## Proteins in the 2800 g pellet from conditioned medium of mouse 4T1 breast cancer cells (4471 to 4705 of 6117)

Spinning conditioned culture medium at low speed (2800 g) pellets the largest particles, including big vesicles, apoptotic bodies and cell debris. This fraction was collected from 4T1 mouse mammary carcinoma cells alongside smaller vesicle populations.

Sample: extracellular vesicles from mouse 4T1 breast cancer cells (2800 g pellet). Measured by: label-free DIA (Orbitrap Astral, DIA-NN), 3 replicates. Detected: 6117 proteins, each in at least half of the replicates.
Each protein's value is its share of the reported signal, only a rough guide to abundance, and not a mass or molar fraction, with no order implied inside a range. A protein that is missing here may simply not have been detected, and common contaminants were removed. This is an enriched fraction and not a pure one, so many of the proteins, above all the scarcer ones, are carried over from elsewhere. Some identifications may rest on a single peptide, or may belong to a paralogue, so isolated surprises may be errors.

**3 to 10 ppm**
- Aarsd1, Alanyl-tRNA editing protein Aarsd1 [Q3THG9]  known location: cytoplasm
- Abtb3, Ankyrin repeat- and BTB/POZ domain-containing protein 3 [Q6GQW0]  known location: membrane
- Acacb, Acetyl-CoA carboxylase 2 [E9Q4Z2]  known location: mitochondrion
- Adck1, AarF domain-containing protein kinase 1 [Q9D0L4]  known location: mitochondrion
- Akap7, A-kinase anchor protein 7 isoform gamma [Q7TN79]  known location: nucleus and cytoplasm
- Akr1c13, Aldo-keto reductase family 1 member C13 [Q8VC28]
- Angptl3, Angiopoietin-related protein 3 [Q9R182]  known location: secreted and cell projection
- Ankzf1, tRNA endonuclease ANKZF1 [Q80UU1]  known location: cytoplasm
- Araf, Serine/threonine-protein kinase A-Raf [P04627]
- Arhgef12, Rho guanine nucleotide exchange factor 12 [Q8R4H2]  known location: cytoplasm and membrane
- Arhgef16, Rho guanine nucleotide exchange factor 16 [Q3U5C8]  known location: cytoplasm
- Armt1, Damage-control phosphatase ARMT1 [A6H630]
- Atp23, Mitochondrial inner membrane protease ATP23 homolog [Q9CWQ3]
- Atpaf1, ATP synthase mitochondrial F1 complex assembly factor 1 [Q811I0]  known location: mitochondrion
- Atrnl1, Attractin-like protein 1 [Q6A051]  known location: cell membrane
- Aven, Cell death regulator Aven [Q9D9K3]  known location: endomembrane system
- Bacc1, BPTF-associated chromatin complex component 1 [Q9DCT6]  known location: nucleus
- Baz1a, Bromodomain adjacent to zinc finger domain protein 1A [O88379]  known location: nucleus
- Bloc1s3, Biogenesis of lysosome-related organelles complex 1 subunit 3 [Q5U5M8]  known location: cytoplasm
- Bmpr2, Bone morphogenetic protein receptor type-2 [O35607]  known location: cell membrane
- Brd4, Bromodomain-containing protein 4 [Q9ESU6]  known location: nucleus and chromosome
- Bud31, Protein BUD31 homolog [Q6PGH1]  known location: nucleus
- Bysl, Bystin [O54825]  known location: cytoplasm and nucleus
- Camsap3, Calmodulin-regulated spectrin-associated protein 3 [Q80VC9]  known location: cytoplasm and cytoskeleton
- Capn7, Calpain-7 [Q9R1S8]  known location: nucleus
- Casd1, N-acetylneuraminate (7)9-O-acetyltransferase [Q7TN73]  known location: Golgi
- Cast, Calpastatin [P51125]
- Cda, Cytidine deaminase [P56389]
- Celf1, CUGBP Elav-like family member 1 [P28659]  known location: nucleus and cytoplasm
- Celsr2, Cadherin EGF LAG seven-pass G-type receptor 2 [Q9R0M0]  known location: cell membrane
- Cetn2, Centrin-2 [Q9R1K9]  known location: cytoplasm and cytoskeleton
- Cetn3, Centrin-3 [O35648]  known location: cytoplasm and cytoskeleton
- Chsy1, Chondroitin sulfate synthase 1 [Q6ZQ11]  known location: Golgi and secreted
- Clgn, Calmegin [P52194]  known location: endoplasmic reticulum
- Cmc1, COX assembly mitochondrial protein homolog [Q9CPZ8]  known location: mitochondrion
- Col5a1, Collagen alpha-1(V) chain [O88207]  known location: secreted and extracellular space
- Commd6, COMM domain-containing protein 6 [Q3V4B5]  known location: nucleus and cytoplasm
- Cox6a1, Cytochrome c oxidase subunit 6A1, mitochondrial [P43024]  known location: mitochondrion
- Crip1, Cysteine-rich protein 1 [P63254]
- Crlf3, Cytokine receptor-like factor 3 [Q9Z2L7]  known location: cytoplasm
- Csnk1e, Casein kinase I isoform epsilon [Q9JMK2]  known location: cytoplasm and nucleus
- Ctcf, Transcriptional repressor CTCF [Q61164]  known location: nucleus and nucleoplasm
- Cyld, Ubiquitin carboxyl-terminal hydrolase CYLD [Q80TQ2]  known location: cytoplasm and perinuclear region
- Dalrd3, DALR anticodon-binding domain-containing protein 3 [Q6PJN8]
- Dcaf7, DDB1- and CUL4-associated factor 7 [P61963]  known location: cytoplasm and nucleus
- Ddx20, Probable ATP-dependent RNA helicase DDX20 [Q9JJY4]  known location: cytoplasm and nucleus
- Ddx47, Probable ATP-dependent RNA helicase DDX47 [Q9CWX9]  known location: nucleus and nucleolus
- Dennd4c, DENN domain-containing protein 4C [A6H8H2]  known location: cytoplasmic vesicle membrane and cell membrane
- Dhx29, ATP-dependent RNA helicase DHX29 [Q6PGC1]  known location: cytoplasm
- Dnajc1, DnaJ homolog subfamily C member 1 [Q61712]  known location: endoplasmic reticulum and nucleus
- Dph5, Diphthine methyl ester synthase [Q9CWQ0]
- Dsc2, Desmocollin-2 [P55292]  known location: cell membrane and cell junction
- Dync1i1, Cytoplasmic dynein 1 intermediate chain 1 [O88485]  known location: cytoplasm and chromosome
- Dynlt3, Dynein light chain Tctex-type 3 [P56387]  known location: nucleus and cytoplasm
- Eepd1, Endonuclease/exonuclease/phosphatase family domain-containing protein 1 [Q3TGW2]
- Eif2ak2, Interferon-induced, double-stranded RNA-activated protein kinase [Q03963]  known location: cytoplasm and nucleus
- Elp5, Elongator complex protein 5 [Q99L85]  known location: nucleus and cytoplasm
- Eral1, GTPase Era, mitochondrial [Q9CZU4]  known location: mitochondrion
- Erc1, ELKS/Rab6-interacting/CAST family member 1 [Q99MI1]  known location: cytoplasm and cytoskeleton
- Etnk1, Ethanolamine kinase 1 [Q9D4V0]  known location: cytoplasm
- Exosc10, Exosome complex component 10 [P56960]  known location: cytoplasm and nucleus
- Exosc3, Exosome complex component RRP40 [Q7TQK4]  known location: cytoplasm and nucleus
- F2rl1, Proteinase-activated receptor 2 [P55086]  known location: cell membrane
- Fastkd5, FAST kinase domain-containing protein 5, mitochondrial [Q7TMV3]  known location: mitochondrion
- Fdft1, Squalene synthase [P53798]  known location: endoplasmic reticulum
- Fibp, Acidic fibroblast growth factor intracellular-binding protein [Q9JI19]  known location: nucleus and endomembrane system
- Fkbp5, Peptidyl-prolyl cis-trans isomerase FKBP5 [Q64378]  known location: cytoplasm and nucleus
- Flcn, Folliculin [Q8QZS3]  known location: lysosome and cytoplasm
- Fnbp4, Formin-binding protein 4 [Q6ZQ03]
- Fus, RNA-binding protein FUS [P56959]  known location: nucleus
- Gatad2a, Transcriptional repressor p66 alpha [Q8CHY6]  known location: nucleus and chromosome
- Gba2, Non-lysosomal glucosylceramidase [Q69ZF3]  known location: endoplasmic reticulum and Golgi
- Gbp7, Guanylate-binding protein 7 [Q91Z40]  known location: cytoplasmic vesicle membrane
- Gcc2, GRIP and coiled-coil domain-containing protein 2 [Q8CHG3]  known location: cytoplasm and Golgi
- Gigyf2, GRB10-interacting GYF protein 2 [Q6Y7W8]
- Gnl2, Nucleolar GTP-binding protein 2 [Q99LH1]  known location: nucleus and nucleolus
- Grcc10, Protein C10 [O35127]  known location: cytoplasm
- Grk2, Beta-adrenergic receptor kinase 1 [Q99MK8]  known location: cytoplasm and cell membrane
- Grk6, G protein-coupled receptor kinase 6 [O70293]  known location: membrane
- Gsdme, Gasdermin-E [Q9Z2D3]  known location: cell membrane and cytoplasm
- Hal, Histidine ammonia-lyase [P35492]
- Ifnar1, Interferon alpha/beta receptor 1 [P33896]  known location: cell membrane and late endosome
- Igsf9, Protein turtle homolog A [Q05BQ1]  known location: cell membrane and synapse
- Il17ra, Interleukin-17 receptor A [Q60943]  known location: cell membrane
- Imp3, U3 small nucleolar ribonucleoprotein protein IMP3 [Q921Y2]  known location: nucleus and nucleolus
- Ints6, Integrator complex subunit 6 [Q6PCM2]  known location: nucleus and chromosome
- Ints7, Integrator complex subunit 7 [Q7TQK1]  known location: nucleus and chromosome
- Isca1, Iron-sulfur cluster assembly 1 homolog, mitochondrial [Q9D924]  known location: mitochondrion
- Itpripl1, Inositol 1,4,5-trisphosphate receptor-interacting protein-like 1 [A2ASA8]  known location: cell membrane
- Kctd3, BTB/POZ domain-containing protein KCTD3 [Q8BFX3]  known location: cell membrane
- Kdelr1, ER lumen protein-retaining receptor 1 [Q99JH8]  known location: Golgi and cytoplasmic vesicle
- Kif1c, Kinesin-like protein KIF1C [O35071]  known location: cytoplasm and cytoskeleton
- Kif2a, Kinesin-like protein KIF2A [P28740]  known location: cytoplasm and cytoskeleton
- Larp7, La-related protein 7 [Q05CL8]  known location: nucleus and nucleoplasm
- Leo1, RNA polymerase-associated protein LEO1 [Q5XJE5]  known location: nucleus
- Lgals8, Galectin-8 [Q9JL15]  known location: cytoplasmic vesicle and cytoplasm
- Lias, Lipoyl synthase, mitochondrial [Q99M04]  known location: mitochondrion
- Lnx2, Ligand of Numb protein X 2 [Q91XL2]
- Lpp, Lipoma-preferred partner homolog [Q8BFW7]  known location: nucleus and cytoplasm
- Mapk8ip3, C-Jun-amino-terminal kinase-interacting protein 3 [Q9ESN9]  known location: cytoplasm and Golgi
- Mavs, Mitochondrial antiviral-signaling protein [Q8VCF0]  known location: mitochondrion and peroxisome
- Mcmbp, Mini-chromosome maintenance complex-binding protein [Q8R3C0]  known location: nucleus
- Mfn2, Mitofusin-2 [Q80U63]  known location: mitochondrion
- Misp, Mitotic interactor and substrate of PLK1 [Q9D279]  known location: cell junction and focal adhesion
- Mob2, MOB kinase activator 2 [Q8VI63]  known location: nucleus and cytoplasm
- Mon1b, Vacuolar fusion protein MON1 homolog B [Q8BMQ8]
- Mpzl3, Myelin protein zero-like protein 3 [Q3V3F6]  known location: membrane
- Mrpl14, Large ribosomal subunit protein uL14m [Q9D1I6]  known location: mitochondrion
- Mrpl16, Large ribosomal subunit protein uL16m [Q99N93]  known location: mitochondrion
- Mrpl48, Large ribosomal subunit protein mL48 [Q8JZS9]  known location: mitochondrion
- Msi2, RNA-binding protein Musashi homolog 2 [Q920Q6]  known location: cytoplasm
- Mtfp1, Mitochondrial fission process protein 1 [Q9CRB8]  known location: mitochondrion
- Mtmr9, Myotubularin-related protein 9 [Q9Z2D0]  known location: cytoplasm and cell projection
- Mzt1, Mitotic-spindle organizing protein 1 [Q8BUR9]  known location: cytoplasm and cytoskeleton
- N4bp1, NEDD4-binding protein 1 [Q6A037]  known location: cytoplasm and cytosol
- Ndfip2, NEDD4 family-interacting protein 2 [Q91ZP6]  known location: endosome membrane and Golgi
- Nhsl3, NHS-like protein 3 [A2A7S8]
- Nme4, Nucleoside diphosphate kinase, mitochondrial [Q9WV84]  known location: mitochondrion
- Nmt2, Glycylpeptide N-tetradecanoyltransferase 2 [O70311]  known location: cytoplasm and membrane
- Nol6, Nucleolar protein 6 [Q8R5K4]  known location: nucleus and nucleolus
- Nop9, Nucleolar protein 9 [Q8BMC4]
- Nudcd2, NudC domain-containing protein 2 [Q9CQ48]  known location: chromosome and centromere
- P2rx7, P2X purinoceptor 7 [Q9Z1M0]  known location: cell membrane
- P3h1, Prolyl 3-hydroxylase 1 [Q3V1T4]  known location: endoplasmic reticulum and secreted
- Paf1, RNA polymerase II-associated factor 1 homolog [Q8K2T8]  known location: nucleus
- Paip2, Polyadenylate-binding protein-interacting protein 2 [Q9D6V8]  known location: cytoplasm
- Parp16, Protein mono-ADP-ribosyltransferase PARP16 [Q7TMM8]  known location: endoplasmic reticulum
- Pdp1, [Pyruvate dehydrogenase [acetyl-transferring]]-phosphatase 1, mitochondrial [Q3UV70]  known location: mitochondrion
- Pex11g, Peroxisomal membrane protein 11C [Q6P6M5]  known location: peroxisome
- Pfkfb2, 6-phosphofructo-2-kinase/fructose-2,6-bisphosphatase 2 [P70265]
- Pgghg, Protein-glucosylgalactosylhydroxylysine glucosidase [Q8BP56]
- Phactr4, Phosphatase and actin regulator 4 [Q501J7]  known location: cytoplasm and cell projection
- Pih1d1, PIH1 domain-containing protein 1 [Q9CQJ2]  known location: nucleus
- Pithd1, PITH domain-containing protein 1 [Q8BWR2]  known location: cytoplasm
- Pld2, Phospholipase D2 [P97813]  known location: cell membrane
- Pnpo, Pyridoxine-5'-phosphate oxidase [Q91XF0]
- Polr2j, DNA-directed RNA polymerase II subunit RPB11 [O08740]  known location: nucleus
- Ppih, Peptidyl-prolyl cis-trans isomerase H [Q9D868]  known location: nucleus and cytoplasm
- Ppil1, Peptidyl-prolyl cis-trans isomerase-like 1 [Q9D0W5]  known location: nucleus
- Prss12, Neurotrypsin [O08762]  known location: secreted
- Psmd10, 26S proteasome non-ATPase regulatory subunit 10 [Q9Z2X2]  known location: cytoplasm and nucleus
- Ptk2b, Protein-tyrosine kinase 2-beta [Q9QVP9]  known location: cytoplasm and perinuclear region
- Ptpn12, Tyrosine-protein phosphatase non-receptor type 12 [P35831]  known location: cytoplasm and cell junction
- Q8BN57, Protein C3orf33 homolog  known location: membrane
- Q91Z58, Uncharacterized protein C6orf132 homolog
- Q9D8L0, Uncharacterized protein C11orf52 homolog
- Qrsl1, Glutamyl-tRNA(Gln) amidotransferase subunit A, mitochondrial [Q9CZN8]  known location: mitochondrion
- Rab2b, Ras-related protein Rab-2B [P59279]  known location: cell membrane and endoplasmic reticulum
- Rabepk, Rab9 effector protein with kelch motifs [Q8VCH5]  known location: cytoplasm and endosome membrane
- Ralgapa1, Ral GTPase-activating protein subunit alpha-1 [Q6GYP7]  known location: cytoplasm and nucleus
- Rasa4, Ras GTPase-activating protein 4 [Q6PFQ7]  known location: cytoplasm and cytosol
- Reps1, RalBP1-associated Eps domain-containing protein 1 [O54916]  known location: membrane and clathrin-coated pit
- Rin1, Ras and Rab interactor 1 [Q921Q7]  known location: cytoplasm and membrane
- Rint1, RAD50-interacting protein 1 [Q8BZ36]  known location: cytoplasm and endoplasmic reticulum
- Rmnd5a, E3 ubiquitin-protein ligase RMND5A [Q80YQ8]  known location: nucleus and nucleoplasm
- Rnf130, E3 ubiquitin-protein ligase RNF130 [Q8VEM1]  known location: membrane and cytoplasm
- Rnf139, E3 ubiquitin-protein ligase RNF139 [Q7TMV1]  known location: endoplasmic reticulum
- Rpa3, Replication protein A 14 kDa subunit [Q9CQ71]  known location: nucleus
- Rpl37, Large ribosomal subunit protein eL37 [Q9D823]  known location: cytoplasm
- Rpp40, Ribonuclease P protein subunit p40 [Q8R1F9]  known location: nucleus and nucleolus
- Rrm2, Ribonucleoside-diphosphate reductase subunit M2 [P11157]  known location: cytoplasm and nucleus
- Rrp12, RRP12-like protein [Q6P5B0]  known location: nucleus and nucleolus
- Rsl24d1, Probable ribosome biogenesis protein RLP24 [Q99L28]  known location: nucleus and nucleolus
- Sars2, Serine--tRNA ligase, mitochondrial [Q9JJL8]  known location: mitochondrion
- Sco2, Protein SCO2 homolog, mitochondrial [Q8VCL2]  known location: mitochondrion
- Sema3c, Semaphorin-3C [Q62181]  known location: secreted
- Serpinb2, Plasminogen activator inhibitor 2, macrophage [P12388]  known location: cytoplasm and secreted
- Sh3bp4, SH3 domain-binding protein 4 [Q921I6]  known location: membrane and clathrin-coated pit
- Sh3glb1, Endophilin-B1 [Q9JK48]  known location: cytoplasm and Golgi
- Shroom2, Protein Shroom2 [A2ALU4]  known location: apical cell membrane and cell junction
- Slc35b4, Nucleotide sugar transporter SLC35B4 [Q8CIA5]  known location: endoplasmic reticulum
- Sltm, SAFB-like transcription modulator [Q8CH25]  known location: nucleus
- Smad1, Mothers against decapentaplegic homolog 1 [P70340]  known location: cytoplasm and nucleus
- Smchd1, Structural maintenance of chromosomes flexible hinge domain-containing protein 1 [Q6P5D8]  known location: chromosome
- Snx17, Sorting nexin-17 [Q8BVL3]  known location: cytoplasm and early endosome
- Spast, Spastin [Q9QYY8]  known location: membrane and endoplasmic reticulum
- Specc1l, Cytospin-A [Q2KN98]  known location: cytoplasm and cytoskeleton
- Spin1, Spindlin-1 [Q61142]  known location: nucleus and cytoplasm
- Spin4, Spindlin-4 [Q8K1L2]  known location: cytoplasm and nucleus
- Spp2, Secreted phosphoprotein 24 [Q8K1I3]  known location: secreted
- Srek1, Splicing regulatory glutamine/lysine-rich protein 1 [Q8BZX4]  known location: nucleus
- Srgap2, SLIT-ROBO Rho GTPase-activating protein 2 [Q91Z67]  known location: cell membrane and cell projection
- St6galnac4, Alpha-N-acetyl-neuraminyl-2,3-beta-galactosyl-1,3-N-acetyl-galactosaminide alpha-2,6-sialyltransferase [Q9R2B6]  known location: Golgi
- Stat1, Signal transducer and activator of transcription 1 [P42225]  known location: cytoplasm and nucleus
- Stat3, Signal transducer and activator of transcription 3 [P42227]  known location: cytoplasm and nucleus
- Svil, Supervillin [Q8K4L3]  known location: cell membrane and cytoplasm
- Synj2, Synaptojanin-2 [Q9D2G5]  known location: cytoplasm and cell membrane
- Tagln, Transgelin [P37804]  known location: cytoplasm
- Tanc2, Protein TANC2 [A2A690]  known location: cell projection and dendritic spine
- Tbc1d13, TBC1 domain family member 13 [Q8R3D1]  known location: membrane and cytoplasm
- Tbc1d24, TBC1 domain family member 24 [Q3UUG6]  known location: cell membrane and cytoplasm
- Tcp11l1, T-complex protein 11-like protein 1 [Q8BTG3]
- Tgfb3, Transforming growth factor beta-3 proprotein [P17125]  known location: secreted and extracellular space
- Thada, tRNA (32-2'-O)-methyltransferase regulator THADA [A8C756]
- Thoc3, THO complex subunit 3 [Q8VE80]  known location: nucleus
- Thtpa, Thiamine-triphosphatase [Q8JZL3]  known location: cytoplasm
- Thumpd3, tRNA (guanine(6)-N(2))-methyltransferase THUMP3 [P97770]  known location: cytoplasm
- Tmbim6, Bax inhibitor 1 [Q9D2C7]  known location: endoplasmic reticulum
- Tmcc3, Transmembrane and coiled-coil domain protein 3 [Q8R310]  known location: endoplasmic reticulum
- Tmem135, Transmembrane protein 135 [Q9CYV5]  known location: mitochondrion and peroxisome
- Tmem144, Transmembrane protein 144 [Q8VEH0]  known location: membrane
- Tmem219, Insulin-like growth factor-binding protein 3 receptor [Q9D123]  known location: cell membrane
- Tmem38b, Trimeric intracellular cation channel type B [Q9DAV9]  known location: endoplasmic reticulum
- Tmem67, Meckelin [Q8BR76]  known location: cell membrane and endoplasmic reticulum
- Trappc10, Trafficking protein particle complex subunit 10 [Q3TLI0]  known location: Golgi
- Trappc13, Trafficking protein particle complex subunit 13 [Q3TIR1]
- Trappc6a, Trafficking protein particle complex subunit 6A [Q78XR0]  known location: Golgi and endoplasmic reticulum
- Trip12, E3 ubiquitin-protein ligase TRIP12 [G5E870]  known location: nucleus and nucleoplasm
- Tsc2, Tuberin [Q61037]  known location: lysosome and cytoplasm
- Tsr1, Pre-rRNA-processing protein TSR1 homolog [Q5SWD9]  known location: nucleus and nucleolus
- Ttc27, Tetratricopeptide repeat protein 27 [Q8CD92]
- Ttc39c, Tetratricopeptide repeat protein 39C [Q8VE09]
- Ttc7a, Tetratricopeptide repeat protein 7A [Q8BGB2]  known location: cytoplasm and cell membrane
- Txlng, Gamma-taxilin [Q8BHN1]  known location: nucleus and cytoplasm
- Txnrd3, Thioredoxin reductase 3 [Q99MD6]  known location: cytoplasm and nucleus
- Ubap2l, Ubiquitin-associated protein 2-like [Q80X50]  known location: nucleus and chromosome
- Ube3c, Ubiquitin-protein ligase E3C [Q80U95]
- Ubfd1, Ubiquitin domain-containing protein UBFD1 [Q78JW9]
- Ubtf, Nucleolar transcription factor 1 [P25976]  known location: nucleus and nucleolus
- Ugcg, Ceramide glucosyltransferase [O88693]  known location: Golgi
- Urod, Uroporphyrinogen decarboxylase [P70697]  known location: cytoplasm and cytosol
- Usp40, Ubiquitin carboxyl-terminal hydrolase 40 [Q8BWR4]
- Vezt, Vezatin [Q3ZK22]  known location: cell membrane and cell projection
- Vrk2, Serine/threonine-protein kinase VRK2 [Q8BN21]  known location: cytoplasm and endoplasmic reticulum
- Vti1a, Vesicle transport through interaction with t-SNAREs homolog 1A [O89116]  known location: Golgi
- Wasf1, Actin-binding protein WASF1 [Q8R5H6]  known location: cytoplasm and cytoskeleton
- Wdr37, WD repeat-containing protein 37 [Q8CBE3]  known location: cytoplasm and nucleus
- Wdr82, WD repeat-containing protein 82 [Q8BFQ4]  known location: nucleus and chromosome
- Wdr91, WD repeat-containing protein 91 [Q7TMQ7]  known location: early endosome membrane and late endosome membrane
- Wipi1, WD repeat domain phosphoinositide-interacting protein 1 [Q8R3E3]  known location: Golgi and endosome
- Wtap, Pre-mRNA-splicing regulator WTAP [Q9ER69]  known location: nucleus and nucleoplasm
- Ypel5, Protein yippee-like 5 [P62700]  known location: nucleus and cytoplasm
- Zcchc8, Zinc finger CCHC domain-containing protein 8 [Q9CYA6]  known location: nucleus and nucleoplasm
- Znf511, Zinc finger protein 511 [Q6P0X2]  known location: nucleus
- Zyg11b, Protein zyg-11 homolog B [Q3UFS0]